Inpp1 (inositol-1 4-bisphosphate 1-phosphatase) in Mesocricetus auratus

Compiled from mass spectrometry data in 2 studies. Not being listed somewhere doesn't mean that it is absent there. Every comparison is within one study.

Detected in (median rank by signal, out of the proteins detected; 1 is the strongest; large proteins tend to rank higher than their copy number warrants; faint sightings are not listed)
inferior colliculus: #1200 of 5000 (1 study)
BHK-21 cells: #3500 of 7000 (1 study)

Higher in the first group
hamster BHK-21 fibroblast cells; 4 °C cold exposure vs 37 °C: 1.4x (n=4)